# Double-strand break repair protein MRE11 (MRE11), Homo sapiens [P49959] (entries 1 to 291 of 875)

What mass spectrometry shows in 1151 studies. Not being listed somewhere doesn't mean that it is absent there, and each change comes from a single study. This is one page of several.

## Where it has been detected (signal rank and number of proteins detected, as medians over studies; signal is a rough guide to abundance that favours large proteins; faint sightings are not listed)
- NCI-H929 cells	rank 390 of 8500 (1 study)
- cervical squamous cell carcinoma cells	rank 510 of 6300 (1 study)
- JJN-3 cells	rank 620 of 8400 (1 study)
- Flp-In T-REx 293 cells	rank 650 of 8300 (1 study)
- RC-K8 cells	rank 640 of 7800 (1 study)
- TEX cells	rank 650 of 6800 (1 study)
- AML blasts	rank 620 of 5800 (2 studies, 280 to 950)
- IMR-32 cells	rank 460 of 3200 (1 study)
- ME-1 cells	rank 630 of 5800 (1 study)
- OCI-Ly1 cells	rank 740 of 7900 (1 study)
- HBLAK cells	rank 420 of 2400 (1 study)
- ML-2 cells	rank 660 of 5800 (1 study)
- CD34+ hematopoietic stem/progenitor cells	rank 720 of 7000 (1 study)
- stem cell-derived cerebral organoids	rank 650 of 5600 (1 study)
- testis	rank 670 of 5700 (1 study)
- mesangial cells	rank 750 of 6800 (1 study)
- RPMI-8226 cells	rank 630 of 4900 (3 studies, 520 to 4100)
- colorectal cancer organoids	rank 730 of 6300 (2 studies, 510 to 950)
- KG-1a cells	rank 730 of 6000 (1 study)
- SKM-1 cells	rank 740 of 6000 (1 study)
- MDA-MB-231-LM2 cells	rank 720 of 5600 (1 study)
- KBM-7 cells	rank 840 of 7500 (1 study)
- embryoid bodies	rank 830 of 7200 (1 study)
- EOL-1 cells	rank 750 of 5900 (1 study)
- RS4;11 cells	rank 760 of 5800 (1 study)
- HCCLM3 cells	rank 760 of 5800 (1 study)
- SNU-423 cells	rank 820 of 6600 (1 study)
- A549-hACE2 cells	rank 830 of 6700 (1 study)
- HFFF-TERT fibroblasts (Homo sapiens with Human betaherpesvirus 5)	rank 840 of 7000 (2 studies, 700 to 990)
- QBI-293 cells	rank 840 of 7000 (1 study)
- Merkel cell carcinoma xenograft tumor (Homo sapiens with Mus musculus)	rank 1100 of 11000 (1 study)
- A549-hACE2 cells (Homo sapiens with Severe acute respiratory syndrome coronavirus 2)	rank 840 of 6700 (1 study)
- UM-UC-3 cells	rank 660 of 4100 (2 studies, 560 to 760)
- fibroblasts (Homo sapiens with Murine respirovirus)	rank 880 of 7300 (1 study)
- MCF7 and T47D cells	rank 890 of 7400 (1 study)
- LS1034 cells	rank 920 of 7900 (1 study)
- JeKo-1 cells	rank 780 of 5500 (1 study)
- Caco-2 cells (Homo sapiens with Severe acute respiratory syndrome coronavirus 2)	rank 750 of 5100 (4 studies, 720 to 1000)
- A549 cells (Homo sapiens with Simian adenovirus Y25 with Severe acute respiratory syndrome coronavirus 2)	rank 870 of 6400 (1 study)
- iPSC-derived retinal pigment epithelium	rank 950 of 7600 (1 study)
- SK-N-BE(2) cells (Homo sapiens with Human alphaherpesvirus 3)	rank 830 of 5600 (1 study)
- peripheral blood leukocytes	rank 710 of 4100 (1 study)
- MEL202 R625G-DEG cells	rank 990 of 7900 (1 study)
- HFFF-TERT fibroblasts	rank 920 of 6900 (2 studies, 850 to 1000)
- PNT1A cells	rank 810 of 5300 (1 study)
- SU.86.86 cells	rank 1000 of 7900 (1 study)
- SD-1 cells	rank 870 of 5700 (1 study)
- HFFF-TERT fibroblasts (Homo sapiens with Vaccinia virus)	rank 960 of 6900 (2 studies, 880 to 1100)
- PLB-985 cells	rank 890 of 5900 (1 study)
- ABC-1 cells	rank 670 of 3300 (1 study)
- T-ALL cells	rank 1000 of 7500 (1 study)
- BT-549 cells	rank 910 of 5900 (4 studies, 740 to 1300)
- BxPC-3 cells	rank 690 of 3300 (3 studies, 680 to 1200)
- PSN1 cells	rank 1100 of 8900 (1 study)
- LGG275 astrocytoma cells	rank 880 of 5300 (1 study)
- HEK293A cells	rank 800 of 4400 (1 study)
- skin-derived mast cells	rank 780 of 4100 (1 study)
- hESC-derived organoids	rank 1000 of 7200 (1 study)
- HFFF-TERT fibroblasts (Homo sapiens with human cytomegalovirus)	rank 930 of 5800 (1 study)
- NCI-H660 cells	rank 1200 of 9500 (1 study)
- N/TERT-1 keratinocytes	rank 1000 of 6900 (1 study)
- SW480 and SW620 cells	rank 750 of 3700 (1 study)
- GAMG cells	rank 1000 of 7000 (2 studies, 940 to 1200)
- mobilized peripheral blood CD34+ cells	rank 1200 of 8300 (1 study)
- HUVEC-CS cells	rank 980 of 5900 (1 study)
- HEL92.1.7 cells	rank 980 of 5800 (1 study)
- tumor	rank 1000 of 6200 (1 study)
- LNCaP AI cells	rank 1100 of 6700 (1 study)
- Kasumi-1 cells	rank 910 of 5000 (2 studies, 750 to 1100)
- luminal progenitor cells	rank 1000 of 5800 (1 study)
- D283 Med cells	rank 1300 of 9600 (1 study)
- cultured cancer cells	rank 1200 of 8300 (1 study)
- iPSC-derived cardiac cells	rank 1100 of 6800 (1 study)
- EBC-1 cells	rank 930 of 5000 (2 studies, 560 to 1300)
- KMS-34 cells	rank 900 of 4700 (1 study)
- OCI-AML5 cells	rank 1000 of 5900 (1 study)
- SEM cells	rank 1200 of 8100 (1 study)
- DKFZ-BT40 cells	rank 1000 of 5600 (1 study)
- SK-N-BE(2) cells	rank 1100 of 6600 (2 studies, 680 to 1500)
- Flp-In 293 cells	rank 1200 of 7700 (1 study)
- SET-2 cells	rank 1000 of 5900 (1 study)
- Huh7 cells (Homo sapiens with MERS coronavirus)	rank 1100 of 6900 (1 study)
- NCI-H1568 cells	rank 1200 of 7200 (1 study)
- PL-21 cells	rank 1000 of 5700 (1 study)
- NB4 cells	rank 960 of 4900 (2 studies, 910 to 1000)
- UT-7 cells	rank 1100 of 5900 (1 study)
- leukemic stem/progenitor cells	rank 1200 of 7800 (1 study)
- T47D cells	rank 920 of 4300 (8 studies, middle half 610 to 1300)
- HLE-B3 cells	rank 960 of 4600 (1 study)
- HMy2.C1R cells	rank 1200 of 7700 (1 study)
- HFFF2 cells (Homo sapiens with Human betaherpesvirus 5)	rank 1200 of 6800 (1 study)
- gastric cancer cell lines	rank 1200 of 7500 (1 study)
- HaCaT cells (Homo sapiens with Human alphaherpesvirus 1)	rank 1100 of 5800 (1 study)
- OVCAR-3 cells	rank 1300 of 8700 (2 studies, 820 to 1800)
- Caco-2 cells	rank 1000 of 5200 (5 studies, 550 to 2700)
- MOLT-4 cells	rank 1100 of 5600 (2 studies, 1000 to 1100)
- MM.1S cells	rank 1100 of 5600 (8 studies, middle half 840 to 1300)
- MD55A3 cells	rank 1300 of 7700 (1 study)
- cholangiocytes	rank 1200 of 7500 (1 study)
- skin tumor	rank 1200 of 6500 (1 study)
- pleura	rank 1100 of 5500 (1 study)
- Ramos cells	rank 1100 of 5500 (4 studies, 820 to 2100)
- CHME3 cells	rank 890 of 3800 (1 study)
- BT-474 cells	rank 1100 of 5800 (4 studies, 710 to 1700)
- OVCAR-8 cells	rank 1200 of 6300 (2 studies, 400 to 1900)
- C-28/I2 cells	rank 900 of 3800 (1 study)
- SIG-M5 cells	rank 1100 of 5800 (1 study)
- mammary epithelial and breast cancer cell lines	rank 960 of 4300 (1 study)
- TIG-3 cells	rank 1200 of 6700 (1 study)
- 293T cells	rank 1100 of 5400 (2 studies, 740 to 1400)
- synovial membrane	rank 1200 of 7000 (1 study)
- B cells	rank 1000 of 4900 (2 studies, 1000 to 1100)
- SK-BR-3 cells	rank 1100 of 5700 (2 studies, 720 to 1500)
- glioma stem cells	rank 1300 of 7000 (3 studies, 1100 to 1300)
- HEK293 Flp-In cells	rank 1400 of 8400 (1 study)
- peripheral blood leukemia cells	rank 1100 of 5600 (3 studies, 1100 to 1200)
- nasal mucosa	rank 950 of 4000 (1 study)
- fibroblasts (Homo sapiens with human cytomegalovirus)	rank 1200 of 6600 (1 study)
- EA.hy926 cells	rank 1300 of 7900 (2 studies, 910 to 1800)
- KG-1 cells	rank 1200 of 6000 (1 study)
- pancreatic neuroendocrine neoplasm	rank 1300 of 7000 (1 study)
- bladder cancer cell lines	rank 1100 of 4900 (1 study)
- peripheral blood AML blasts	rank 1100 of 5500 (1 study)
- stem cell-derived islets	rank 1000 of 4700 (1 study)
- LP-1 cells	rank 1400 of 8100 (1 study)
- bone marrow plasma cells	rank 1100 of 4900 (2 studies, 820 to 1300)
- T-REx-293 cells	rank 1300 of 7100 (2 studies, 1200 to 1400)
- cultured breast cell line	rank 1300 of 6900 (1 study)
- neuroblastoma cells	rank 950 of 3800 (1 study)
- OCI-AML3 cells	rank 1100 of 5100 (2 studies, 900 to 1300)
- medulloblastoma tumor	rank 1400 of 8300 (1 study)
- U1 cells (Homo sapiens with Human immunodeficiency virus 1)	rank 1200 of 6400 (1 study)
- CD34+ bone marrow cells	rank 1000 of 4100 (1 study)
- T24 cells	rank 1000 of 4400 (4 studies, 620 to 1600)
- LM2 cells	rank 1300 of 7400 (1 study)
- iPSC-derived midbrain progenitor cells	rank 1300 of 6700 (1 study)
- 1BR3-hTERT cells	rank 1300 of 7400 (1 study)
- AML cells	rank 1200 of 5800 (4 studies, 690 to 2000)
- A549-ACE2 cells (Homo sapiens with Severe acute respiratory syndrome coronavirus 2)	rank 1200 of 5700 (3 studies, 890 to 2200)
- SH-SY5Y cells	rank 1400 of 7300 (14 studies, middle half 1200 to 1700)
- cancer cell lines	rank 1300 of 6900 (2 studies, 1200 to 1400)
- induced pluripotent stem cells	rank 1400 of 7300 (18 studies, middle half 1300 to 1700)
- medulloblastoma	rank 1400 of 7700 (2 studies)
- 293T cells (Homo sapiens with Severe acute respiratory syndrome coronavirus 2)	rank 1400 of 7600 (1 study)
- urothelial cells (Homo sapiens with BK polyomavirus)	rank 1400 of 7500 (1 study)
- ACH-3P cells	rank 820 of 2600 (1 study)
- fibroblasts (Homo sapiens with Human betaherpesvirus 5)	rank 1300 of 6900 (1 study)
- SCaBER cells	rank 1200 of 5400 (1 study)
- A1847 cells	rank 1100 of 4400 (1 study)
- THP-1 macrophages (Homo sapiens with Vaccinia virus)	rank 1400 of 7200 (1 study)
- OV81.2 cells	rank 1400 of 7200 (1 study)
- A549-ACE2 cells	rank 1200 of 5700 (3 studies, 850 to 2300)
- dermal microvascular endothelial cells	rank 1300 of 6700 (2 studies)
- Panc-1 cells	rank 1200 of 5600 (8 studies, middle half 1000 to 1500)
- HEK293 cells	rank 1200 of 5700 (50 studies, middle half 1000 to 1600)
- iPSC-derived neuronal cells	rank 1400 of 7600 (1 study)
- urothelial cells	rank 1400 of 7500 (1 study)
- lymphoblastoid cells	rank 990 of 3600 (2 studies, 730 to 1300)
- Hep3B2.1-7 cells	rank 1300 of 6600 (1 study)
- HaCaT cells	rank 1200 of 4900 (6 studies, 1100 to 1400)
- low-grade serous ovarian carcinoma cell lines	rank 1200 of 5500 (1 study)
- SaOS-2 cells	rank 1200 of 5400 (2 studies, 1100 to 1300)
- Ewing sarcoma xenograft tumors (Homo sapiens with Mus musculus)	rank 1300 of 5600 (1 study)
- NB1 cells	rank 1500 of 8300 (2 studies, 980 to 2100)
- A-498 cells	rank 1400 of 7400 (1 study)
- COR-L24 cells	rank 1600 of 8500 (1 study)
- VCaP cells	rank 1300 of 6300 (2 studies, 850 to 1800)
- MKL-1 cells (Homo sapiens with Merkel cell polyomavirus)	rank 1100 of 3900 (1 study)
- Panc 10.05 cells	rank 1300 of 5500 (1 study)
- NCI-H292 cells	rank 770 of 2000 (1 study)
- SK-MEL-28 cells	rank 1800 of 11000 (1 study)
- A549 cells	rank 1400 of 6200 (29 studies, middle half 1200 to 2000)
- BT-20 cells	rank 1300 of 6000 (2 studies, 1100 to 1600)
- Expi293F cells	rank 1000 of 3400 (1 study)
- exocrine pancreas	rank 1300 of 5800 (2 studies, 880 to 1800)
- HEK293T cells	rank 1300 of 5300 (45 studies, middle half 980 to 1600)
- Calu-3 cells (Homo sapiens with Severe acute respiratory syndrome coronavirus 2)	rank 1500 of 7400 (3 studies, 1200 to 2700)
- bone marrow stromal stem cells	rank 1100 of 3700 (1 study)
- SUM159PT cells	rank 1300 of 5600 (4 studies, 680 to 2100)
- NCM460 cells	rank 650 of 1300 (1 study)
- MM6 cells	rank 1400 of 5900 (1 study)
- memory T cells	rank 1300 of 5500 (1 study)
- peripheral blood mononuclear cells	rank 1400 of 6100 (4 studies, 800 to 1900)
- embryonic stem cells	rank 1500 of 7200 (5 studies, 760 to 2100)
- MRC-5 cells (Homo sapiens with Simian adenovirus Y25 with Severe acute respiratory syndrome coronavirus 2)	rank 1400 of 5900 (1 study)
- naive T cells	rank 1300 of 5400 (1 study)
- LNCaP cells	rank 1400 of 6000 (7 studies, 1000 to 1900)
- CD4+ T cells	rank 1600 of 7700 (3 studies, 1400 to 2700)
- tumor-associated macrophages	rank 1200 of 4700 (2 studies, 900 to 1600)
- VM-Cub-1 cells	rank 880 of 2400 (1 study)
- acute myeloid leukemia cells	rank 1200 of 4300 (1 study)
- right atrial appendage	rank 1100 of 3900 (1 study)
- Burkitt lymphoma tumor	rank 1300 of 4900 (1 study)
- colon submucosa/wall	rank 1000 of 3000 (1 study)
- pancreatic cancer cells	rank 1500 of 7000 (2 studies, 1200 to 1900)
- Mono-Mac-6 cells	rank 1400 of 6000 (1 study)
- melanoma	rank 1600 of 7300 (3 studies, 1200 to 2300)
- HL-60 cells	rank 1100 of 3800 (5 studies, 930 to 1700)
- H1299 cells	rank 1600 of 7300 (3 studies, 600 to 3400)
- NCI-H23 cells	rank 1400 of 5400 (2 studies, 1200 to 1500)
- neural progenitor cells	rank 1600 of 7300 (3 studies, 1300 to 2000)
- choroid plexus organoids	rank 1500 of 6300 (1 study)
- DAOY cells	rank 1400 of 5900 (2 studies, 980 to 1900)
- KM12L4a cells	rank 1400 of 5600 (1 study)
- LNCaP-abl cells	rank 800 of 1900 (1 study)
- ARPE-19 cells	rank 1500 of 6600 (2 studies, 1100 to 1900)
- thymus	rank 1000 of 3100 (1 study)
- ventricular zone	rank 940 of 2600 (1 study)
- Huh7 cells (Homo sapiens with Severe acute respiratory syndrome coronavirus 2)	rank 1400 of 5900 (2 studies, 1000 to 1900)
- MEG-01 cells	rank 1600 of 7300 (2 studies, 1500 to 1700)
- 451Lu cells	rank 1200 of 4000 (1 study)
- KYSE-270 cells	rank 1700 of 8300 (1 study)
- A549 cells (Homo sapiens with Influenza A virus)	rank 1600 of 7100 (4 studies, 1200 to 1900)
- imBMEP-A cells	rank 1100 of 3500 (1 study)
- bone marrow leukemic blasts	rank 880 of 2200 (1 study)
- lentoid bodies	rank 1800 of 8700 (1 study)
- MDA-MB-231 cells	rank 1300 of 4700 (35 studies, middle half 1100 to 1900)
- LUHMES cells	rank 1300 of 4700 (2 studies, 1300 to 1400)
- 1321N1 cells	rank 2000 of 11000 (1 study)
- LM3 cells	rank 1400 of 5300 (1 study)
- pancreatic duct-like organoids	rank 1200 of 4200 (1 study)
- vertebra bone marrow	rank 1400 of 5400 (1 study)
- EGI-1 cells	rank 1500 of 5800 (1 study)
- PEO1 cells	rank 1500 of 6300 (1 study)
- K562 cells	rank 1500 of 5900 (22 studies, middle half 1200 to 1800)
- MCF10A cells	rank 1500 of 5600 (9 studies, middle half 1300 to 1700)
- naive pluripotent stem cells	rank 1300 of 4300 (1 study)
- skull bone marrow	rank 1300 of 4300 (1 study)
- urothelial tumoroids	rank 1200 of 3800 (1 study)
- OVSAHO cells	rank 1400 of 5000 (1 study)
- NT2-D1 cells	rank 1400 of 4800 (1 study)
- visceral adipose tissue	rank 980 of 2500 (1 study)
- SK-N-SH cells (Homo sapiens with Severe acute respiratory syndrome coronavirus 2)	rank 1300 of 4600 (1 study)
- Mast97 cells	rank 1800 of 8700 (1 study)
- renal proximal tubular epithelial cells	rank 1700 of 7500 (1 study)
- HepAD38 cells	rank 1300 of 4400 (1 study)
- SW1710 cells	rank 1000 of 2500 (1 study)
- pancreatic β-like cell spheroids	rank 970 of 2400 (1 study)
- Ewing sarcoma cells	rank 1700 of 7300 (1 study)
- podocytes	rank 1000 of 2700 (2 studies, 920 to 1100)
- SCC13 cells	rank 1300 of 4400 (1 study)
- renal proximal tubular epithelial cells (Homo sapiens with BK polyomavirus)	rank 1700 of 7500 (1 study)
- iPSC-derived podocytes	rank 1200 of 3400 (1 study)
- UMRC-2 cells	rank 980 of 2400 (1 study)
- pericytes (Homo sapiens with Severe acute respiratory syndrome coronavirus 2)	rank 1600 of 6500 (1 study)
- SW480 cells	rank 1700 of 6900 (7 studies, 1200 to 2200)
- telencephalic organoids	rank 1500 of 5900 (1 study)
- WaGa cells (Homo sapiens with Merkel cell polyomavirus)	rank 1300 of 4200 (1 study)
- SK-N-SH cells (Homo sapiens with West Nile virus)	rank 1100 of 3200 (1 study)
- vertebra	rank 1500 of 5700 (1 study)
- SF188 cells	rank 1100 of 2800 (1 study)
- MIA PaCa-2 cells	rank 1500 of 5200 (11 studies, middle half 1100 to 1900)
- ovarian carcinoma	rank 1300 of 4400 (1 study)
- epidermis	rank 1000 of 2600 (1 study)
- KCNR cells	rank 1900 of 8700 (1 study)
- SK-N-SH cells	rank 1200 of 3300 (1 study)
- MAST109 cells	rank 1900 of 8700 (1 study)
- AGS cells	rank 1500 of 5300 (3 studies, 940 to 1600)
- AsPC-1 cells	rank 1300 of 4000 (3 studies, 1100 to 1600)
- colon organoids	rank 1500 of 5400 (2 studies, 1300 to 1700)
- CHLA-266 cells	rank 1100 of 2700 (1 study)
- TT cells	rank 1900 of 8100 (1 study)
- OPM-2 cells	rank 1900 of 8100 (1 study)
- HAP1 cells	rank 1700 of 7100 (11 studies, middle half 1300 to 1900)
- metastatic pancreatic ductal adenocarcinoma tumor	rank 1700 of 7000 (1 study)
- epithelium overlying fibroblastic foci	rank 1000 of 2500 (1 study)
- tumor pericytes	rank 1500 of 5600 (1 study)
- T2 cells	rank 1400 of 4700 (1 study)
- pancreatic stellate cells	rank 1300 of 4200 (1 study)
- myospheres	rank 1000 of 2500 (1 study)
- iPS cells	rank 1200 of 3400 (5 studies, 900 to 1800)
- lung microvascular endothelial cells	rank 1400 of 4600 (1 study)
- H9 embryonic stem cells	rank 1400 of 4600 (1 study)
- induced regulatory T cells	rank 1200 of 3500 (1 study)
- skull	rank 1500 of 5100 (1 study)
- hematopoietic stem cells	rank 1200 of 3500 (1 study)
- SK-N-SH cells (Homo sapiens with Japanese encephalitis virus)	rank 1200 of 3200 (1 study)
- SNU-C5 cells (Homo sapiens with Escherichia coli)	rank 2000 of 9100 (1 study)
- CD8+ T cell clones	rank 1100 of 2800 (1 study)
- Hs 578T cells	rank 1600 of 5600 (2 studies, 950 to 2200)
- DKFZ-BT66 cells	rank 1600 of 5700 (1 study)
- retinal pigment epithelium	rank 1800 of 7100 (1 study)
- MV4-11 cells	rank 1700 of 6300 (6 studies, 870 to 2200)
- Huh7 cells (Homo sapiens with SARS coronavirus)	rank 1700 of 6500 (1 study)
- iPSC-derived microglia	rank 1700 of 6500 (3 studies, 710 to 2000)
- SNU-C5 cells	rank 1900 of 8000 (1 study)
- patient-derived tumoroids	rank 1700 of 6600 (1 study)
- U2OS cells	rank 1500 of 4800 (20 studies, middle half 1300 to 1900)
- BE(2)-C cells	rank 1600 of 5400 (2 studies, 1300 to 1900)
- iPSC-derived neurons	rank 1800 of 6800 (6 studies, 910 to 3100)
- HFFF2 cells	rank 1800 of 6700 (1 study)